## Mus musculus Importin subunit beta-1 (Kpnb1) [P70168] (entries 1 to 272 of 545)

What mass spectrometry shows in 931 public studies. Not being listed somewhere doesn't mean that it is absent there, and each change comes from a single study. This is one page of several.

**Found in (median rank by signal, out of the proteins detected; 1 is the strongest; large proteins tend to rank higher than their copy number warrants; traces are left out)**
- gastruloids	no. 42 of 5000 (1 study)
- embryo head	no. 70 of 7400 (1 study)
- activated CD4+ T cells	no. 61 of 4600 (2 studies, 59 to 63)
- blood progenitor cells	no. 91 of 8300 (1 study)
- iKras PDAC cells	no. 75 of 5100 (1 study)
- spinal cord neural stem cells	no. 82 of 5400 (1 study)
- head	no. 86 of 5800 (1 study)
- Pfa1 cells	no. 74 of 4100 (1 study)
- Ba/F3 cells	no. 82 of 4900 (3 studies, 63 to 100)
- LM3 cells	no. 94 of 5800 (1 study)
- lens fiber cells	no. 60 of 2300 (1 study)
- activated B cells	no. 120 of 7800 (2 studies, 54 to 180)
- fibroblasts	no. 110 of 6400 (2 studies, 61 to 160)
- fetal liver HSPCs	no. 88 of 3800 (1 study)
- neocortex	no. 100 of 5100 (1 study)
- mIMCD-3 cells	no. 100 of 5100 (2 studies, 89 to 120)
- somites	no. 130 of 7500 (1 study)
- CLU177 cells	no. 96 of 4100 (1 study)
- germinal vesicle oocytes	no. 94 of 3800 (2 studies, 77 to 110)
- KPK cells	no. 93 of 3700 (1 study)
- LLC cells	no. 120 of 5500 (1 study)
- bEnd.3 cells	no. 120 of 5300 (2 studies, 64 to 170)
- anterior presomitic mesoderm	no. 140 of 7500 (1 study)
- kidney medullary cells	no. 100 of 4200 (1 study)
- MutuDC cells	no. 130 of 6400 (1 study)
- immortalized macrophages	no. 96 of 3400 (2 studies, 84 to 110)
- muscle satellite cells	no. 86 of 2700 (1 study)
- late 2-cell embryo	no. 130 of 5200 (2 studies, 95 to 160)
- late 1-cell embryo	no. 130 of 5200 (2 studies, 93 to 160)
- pericytes	no. 130 of 5000 (1 study)
- retinal progenitor cells	no. 130 of 4700 (1 study)
- lung fibroblasts	no. 160 of 7100 (1 study)
- lens	no. 100 of 3100 (2 studies, 87 to 120)
- AML cells	no. 140 of 5600 (1 study)
- MII oocytes	no. 120 of 3800 (4 studies, 87 to 170)
- cortical cultures (Mus musculus with Human alphaherpesvirus 1)	no. 120 of 4100 (1 study)
- spermatocytes	no. 160 of 7000 (1 study)
- TtT/GF cells	no. 87 of 2000 (1 study)
- skin fibroblasts	no. 140 of 5400 (1 study)
- peripheral nerve	no. 110 of 2900 (1 study)
- posterior presomitic mesoderm	no. 180 of 7400 (1 study)
- spinal cord stem cell cultures	no. 150 of 4900 (1 study)
- preosteoclasts	no. 160 of 5600 (1 study)
- naive CD4+ T cells	no. 130 of 3500 (4 studies, 69 to 220)
- morula	no. 110 of 2400 (4 studies, 87 to 460)
- activated T cells	no. 110 of 2300 (1 study)
- MH22a cells	no. 180 of 6300 (1 study)
- embryo	no. 170 of 5400 (2 studies, 110 to 240)
- B16 cells	no. 180 of 5600 (1 study)
- spermatogonia	no. 180 of 5900 (2 studies, 130 to 230)
- CGR8 cells	no. 180 of 6000 (1 study)
- cytotoxic T cells	no. 190 of 6600 (5 studies, 150 to 250)
- neural stem cells	no. 140 of 3600 (4 studies, 68 to 190)
- 2-cell embryo	no. 100 of 1800 (2 studies, 85 to 120)
- KP-1 cells	no. 140 of 3600 (1 study)
- pancreatic epithelial cells	no. 170 of 5400 (1 study)
- 8-cell embryo	no. 100 of 1900 (4 studies, 80 to 110)
- 4-cell embryo	no. 99 of 1700 (4 studies, 87 to 140)
- granulosa cells	no. 140 of 3200 (1 study)
- B16-F10 cells	no. 210 of 7400 (1 study)
- embryonic stem cells	no. 170 of 4900 (26 studies, middle half 62 to 210)
- NCU10K cells	no. 150 of 3600 (1 study)
- primary myoblasts	no. 180 of 5000 (2 studies, 150 to 200)
- N9 microglia	no. 200 of 6300 (1 study)
- CT26 cells	no. 120 of 2100 (1 study)
- hepatocellular carcinoma tumor	no. 85 of 1100 (1 study)
- blastocyst	no. 170 of 4200 (5 studies, 110 to 220)
- lymph node fibroblastic reticular cells	no. 140 of 2800 (1 study)
- embryonic cerebral cortex	no. 200 of 6200 (2 studies, 94 to 310)
- liver endothelial cells	no. 170 of 4100 (1 study)
- MPC3 cells	no. 130 of 2500 (1 study)
- Hoxb8 progenitor cells	no. 180 of 4800 (1 study)
- Th17 cells	no. 180 of 4600 (2 studies, 120 to 240)
- neural progenitor cells	no. 130 of 2400 (3 studies, 54 to 140)
- 1-cell embryo	no. 120 of 2000 (2 studies, 110 to 130)
- activated splenocytes	no. 190 of 5000 (1 study)
- ML-1 cells	no. 220 of 7000 (1 study)
- Th2 cells	no. 230 of 7200 (2 studies, 120 to 340)
- tail tendon	no. 130 of 2300 (1 study)
- 3T3-L1 adipocytes	no. 150 of 3000 (1 study)
- lymph node T cells	no. 230 of 7000 (1 study)
- testis	no. 200 of 5200 (9 studies, middle half 160 to 380)
- NSC-34 cells	no. 230 of 6300 (1 study)
- distal colon	no. 220 of 6000 (1 study)
- spleen T cells	no. 170 of 3300 (1 study)
- bone marrow pro/pre-B cells	no. 190 of 4200 (1 study)
- proximal colon	no. 220 of 5900 (1 study)
- cortical neurons (Mus musculus with West Nile virus)	no. 200 of 4800 (1 study)
- mixed forebrain culture	no. 170 of 3300 (1 study)
- IMG microglial cells	no. 260 of 7700 (2 studies, 180 to 340)
- preCFU-E bone marrow progenitors	no. 200 of 4400 (1 study)
- AML12 cells	no. 200 of 4100 (3 studies, 94 to 200)
- embryonic fibroblasts	no. 210 of 4800 (26 studies, middle half 150 to 250)
- midbrain	no. 220 of 5100 (1 study)
- RIL-175 cells	no. 130 of 1900 (1 study)
- naive CD8+ T cells	no. 210 of 4700 (2 studies, 190 to 230)
- metaphase II oocytes	no. 120 of 1600 (1 study)
- oocytes and preimplantation embryos	no. 160 of 2600 (1 study)
- induced regulatory T cells	no. 200 of 3800 (1 study)
- cortical astrocytes	no. 200 of 3900 (2 studies, 160 to 240)
- T-cell blasts	no. 210 of 4100 (1 study)
- T cells	no. 230 of 5100 (4 studies, 200 to 350)
- CD4+ T cells	no. 250 of 6100 (9 studies, middle half 190 to 280)
- intestinal organoids	no. 230 of 4600 (3 studies, 180 to 310)
- thymus	no. 300 of 7800 (3 studies, 270 to 420)
- round spermatids	no. 270 of 6100 (2 studies, 130 to 400)
- inhibitory forebrain neurons	no. 210 of 3800 (1 study)
- preMegE bone marrow progenitors	no. 220 of 4200 (1 study)
- NIH-3T3 cells	no. 220 of 4300 (9 studies, middle half 110 to 270)
- C2C12 cells	no. 270 of 6100 (2 studies, 190 to 350)
- lung adenocarcinoma cells	no. 260 of 5500 (1 study)
- back skin	no. 210 of 3600 (1 study)
- hippocampal slice culture	no. 150 of 1800 (1 study)
- cardiac outflow tract	no. 280 of 6200 (1 study)
- CD8+ T cells	no. 280 of 6500 (15 studies, middle half 180 to 380)
- lung tumor-derived cells	no. 150 of 1800 (1 study)
- tenocytes	no. 280 of 6200 (1 study)
- Neuro-2a cells	no. 260 of 5200 (4 studies, 200 to 330)
- lung tumor	no. 260 of 5000 (2 studies, 250 to 260)
- bone marrow monocytes	no. 240 of 4100 (1 study)
- pluripotent stem cells	no. 310 of 7000 (1 study)
- colon epithelium (Mus musculus with Citrobacter rodentium)	no. 300 of 6300 (1 study)
- cortical projection neurons	no. 140 of 1400 (1 study)
- bone marrow inflammatory monocytes	no. 310 of 6700 (1 study)
- spleen B cells	no. 300 of 5900 (2 studies, 270 to 320)
- suprachiasmatic nucleus	no. 150 of 1500 (1 study)
- reticulocytes	no. 170 of 2000 (1 study)
- macrophages	no. 290 of 5500 (2 studies, 220 to 350)
- mast cells	no. 310 of 6600 (1 study)
- cortical neurons	no. 280 of 4900 (9 studies, middle half 230 to 290)
- cortico-hippocampal neurons	no. 240 of 3800 (1 study)
- calvarial osteoblasts	no. 280 of 4800 (1 study)
- forepaw	no. 240 of 3500 (1 study)
- BMA3.1A7 cells	no. 310 of 5500 (1 study)
- full-grown oocytes	no. 230 of 3200 (2 studies, 97 to 370)
- spleen	no. 320 of 6100 (13 studies, middle half 270 to 390)
- orthotopic ovarian tumor	no. 130 of 930 (1 study)
- microglia	no. 320 of 5600 (10 studies, middle half 270 to 390)
- BV-2 cells	no. 340 of 6000 (5 studies, 130 to 470)
- diaphragm	no. 340 of 6100 (1 study)
- nucleus pulposus	no. 290 of 4300 (1 study)
- Y1 cells	no. 260 of 3400 (1 study)
- spinal cord macrophages	no. 410 of 8400 (1 study)
- pancreatic cancer cells	no. 380 of 7100 (1 study)
- Pfa1 embryonic fibroblasts	no. 200 of 1900 (1 study)
- femur	no. 360 of 6200 (1 study)
- middle cerebral artery	no. 150 of 1100 (1 study)
- forearm bone	no. 370 of 6400 (1 study)
- oocytes	no. 210 of 2000 (8 studies, middle half 120 to 300)
- ovary	no. 380 of 6900 (2 studies, 290 to 480)
- γδT17 cells	no. 360 of 6100 (1 study)
- astrocytes	no. 390 of 6800 (2 studies, 180 to 590)
- Hoxb8-derived neutrophils	no. 290 of 3900 (1 study)
- podocytes	no. 350 of 5500 (2 studies, 260 to 440)
- B cells	no. 370 of 6000 (3 studies, 180 to 390)
- hepatoma cells	no. 450 of 8600 (1 study)
- olfactory bulb	no. 290 of 3600 (3 studies, 200 to 350)
- reprogrammed hepatocytes	no. 300 of 3800 (1 study)
- EpH4 cells	no. 210 of 1800 (1 study)
- pulmonary artery smooth muscle cells	no. 230 of 2200 (1 study)
- natural killer cells	no. 330 of 4600 (2 studies, 300 to 360)
- lung neutrophils	no. 310 of 4000 (2 studies, 260 to 370)
- neural retina	no. 390 of 6200 (2 studies, 360 to 420)
- Hoxb8-FL cells	no. 250 of 2600 (1 study)
- RAW264.7 cells	no. 310 of 3800 (6 studies, 190 to 1700)
- glomeruli	no. 500 of 9700 (1 study)
- bone marrow neutrophils	no. 320 of 3700 (4 studies, 220 to 550)
- sciatic nerve	no. 390 of 5500 (6 studies, 140 to 960)
- thalamus	no. 380 of 5200 (2 studies, 340 to 420)
- small cell lung cancer cells	no. 400 of 5700 (1 study)
- prefrontal cortex	no. 400 of 5600 (4 studies, 260 to 610)
- forebrain	no. 370 of 4700 (2 studies, 300 to 440)
- blood basophils	no. 330 of 3700 (1 study)
- MEF cells	no. 390 of 5100 (1 study)
- pelvis	no. 430 of 6100 (1 study)
- pancreatic cancer organoids	no. 390 of 5100 (1 study)
- osteoclasts	no. 320 of 3400 (1 study)
- hippocampal neurons	no. 480 of 7300 (2 studies, 420 to 540)
- cardiac endothelial cells	no. 260 of 2100 (1 study)
- glomerular endothelial cells	no. 360 of 4000 (1 study)
- cortical cultures	no. 300 of 2700 (2 studies, 160 to 430)
- dorsal root ganglion	no. 510 of 7900 (3 studies, 390 to 670)
- circle of Willis	no. 370 of 4000 (1 study)
- colon epithelial cells	no. 400 of 4700 (5 studies, 85 to 490)
- muscle stem cells	no. 450 of 5900 (2 studies, 180 to 710)
- cortical GFP-negative cells	no. 370 of 3900 (2 studies, 360 to 370)
- RAW264.7 cells (Mus musculus with Streptococcus suis)	no. 310 of 2800 (1 study)
- hematopoietic progenitor cells	no. 480 of 6600 (1 study)
- ventral tegmental area	no. 340 of 3200 (1 study)
- splenic CD4+ T cells	no. 240 of 1700 (1 study)
- small mesenteric artery	no. 190 of 1100 (1 study)
- cecal submucosal edema	no. 270 of 2100 (1 study)
- primary neurons	no. 430 of 5000 (2 studies, 230 to 620)
- pancreatic islets	no. 450 of 5500 (7 studies, 280 to 920)
- immortalized bone marrow-derived macrophages	no. 410 of 4400 (5 studies, 120 to 660)
- C2C12 myoblasts	no. 250 of 1700 (1 study)
- bone marrow	no. 320 of 2600 (5 studies, 260 to 510)
- pre-B cells	no. 340 of 3000 (2 studies, 210 to 470)
- Hoxb8-derived macrophages	no. 440 of 5100 (2 studies, 420 to 460)
- ileum	no. 250 of 1600 (3 studies, 190 to 430)
- medial prefrontal cortex	no. 300 of 2400 (1 study)
- intestinal epithelial cells	no. 540 of 7300 (1 study)
- peritoneal mast cells	no. 430 of 4700 (1 study)
- leukemia stem cells	no. 490 of 6100 (2 studies, 340 to 640)
- glomerulus	no. 410 of 4200 (5 studies, 320 to 1700)
- thoracic aorta	no. 570 of 7900 (1 study)
- cecum	no. 420 of 4200 (1 study)
- colon (Mus musculus with Citrobacter rodentium)	no. 440 of 4700 (1 study)
- forebrain excitatory neurons	no. 440 of 4700 (1 study)
- liver sinusoidal endothelial cells	no. 520 of 6500 (1 study)
- J774A.1 cells	no. 500 of 5900 (1 study)
- bone marrow-derived macrophages	no. 390 of 3600 (13 studies, middle half 280 to 590)
- striatum	no. 450 of 4700 (11 studies, middle half 360 to 570)
- calvaria	no. 450 of 4600 (1 study)
- muscle	no. 390 of 3500 (3 studies, 320 to 840)
- mesangial cells	no. 390 of 3500 (1 study)
- MIN6 cells	no. 500 of 5600 (2 studies, 310 to 680)
- Hepa 1-6 cells	no. 520 of 6100 (2 studies, 300 to 740)
- cerebral cortex	no. 440 of 4400 (16 studies, middle half 370 to 520)
- gastric epithelial cells	no. 450 of 4400 (1 study)
- subcutaneous adipose tissue	no. 530 of 6200 (2 studies, 500 to 570)
- intestine	no. 590 of 7600 (3 studies, 520 to 760)
- bone marrow-derived dendritic cells (Mus musculus with Murine coronavirus)	no. 340 of 2600 (1 study)
- colon	no. 390 of 3300 (12 studies, middle half 350 to 540)
- peritoneal exudate cells	no. 470 of 4700 (1 study)
- dendritic cells	no. 160 of 560 (1 study)
- cultured microglia	no. 580 of 7000 (1 study)
- LSK hematopoietic stem and progenitor cells	no. 270 of 1500 (1 study)
- alveolar macrophages	no. 440 of 4000 (1 study)
- stomach	no. 610 of 7700 (3 studies, 590 to 660)
- colon crypt stem cells	no. 280 of 1600 (1 study)
- brain	no. 470 of 4400 (48 studies, middle half 300 to 610)
- paw skin	no. 590 of 6900 (2 studies, 530 to 650)
- cortical thymic epithelial cells	no. 390 of 2900 (1 study)
- brainstem	no. 500 of 5000 (2 studies, 280 to 730)
- corpus callosum	no. 510 of 5100 (2 studies, 340 to 680)
- bone marrow-derived dendritic cells	no. 390 of 2900 (2 studies)
- hippocampus	no. 460 of 4100 (47 studies, middle half 350 to 610)
- visceral adipose tissue	no. 580 of 6300 (2 studies, 550 to 610)
- large intestine	no. 630 of 7300 (1 study)
- bone marrow stromal cells	no. 210 of 800 (1 study)
- neuroblastoma tumor	no. 670 of 8200 (2 studies, 340 to 1000)
- pancreatic ductal adenocarcinoma xenograft (Homo sapiens with Mus musculus)	no. 390 of 2800 (1 study)
- monocytic MDSCs	no. 320 of 1900 (1 study)
- lung	no. 540 of 5000 (21 studies, middle half 370 to 620)
- hematopoietic stem cells	no. 300 of 1500 (3 studies, 53 to 390)
- colon absorptive progenitor cells	no. 310 of 1600 (1 study)
- cultured hippocampal neurons	no. 510 of 4400 (1 study)
- C2C12 myotubes	no. 480 of 3700 (4 studies, 250 to 700)
- peritoneal macrophages	no. 650 of 6800 (1 study)
- marginal zone B cells	no. 550 of 4900 (1 study)
- type II pneumocytes	no. 320 of 1600 (1 study)
- rectus femoris muscle	no. 410 of 2700 (1 study)
- splenic marginal zone B cells	no. 560 of 4900 (1 study)
- colon enterocytes	no. 310 of 1500 (1 study)
- GT1-7 cells	no. 490 of 3700 (1 study)
- hypothalamus	no. 500 of 3900 (9 studies, middle half 420 to 620)
- jejunum	no. 540 of 4500 (4 studies, 110 to 610)
- alveolar type 2 cells	no. 500 of 3700 (1 study)
- embryonic heart ventricle	no. 180 of 500 (1 study)
- E0771 cells	no. 630 of 6000 (1 study)
- frontal cortex	no. 530 of 4200 (3 studies, 300 to 690)
- right atrium	no. 610 of 5500 (2 studies, 490 to 740)
- spinal cord	no. 480 of 3300 (6 studies, 83 to 780)
- blood myeloid cells	no. 650 of 6000 (1 study)
- intestinal crypts	no. 510 of 3800 (2 studies, 370 to 660)
- cortex	no. 420 of 2500 (5 studies, 98 to 930)
- splenic red pulp macrophages	no. 680 of 6400 (1 study)
- dentate gyrus	no. 520 of 3800 (2 studies, 380 to 670)
- cerebral microvessels	no. 410 of 2300 (1 study)
- cornea (Mus musculus with Homo sapiens)	no. 250 of 830 (1 study)
- gonadal adipose tissue	no. 700 of 6400 (1 study)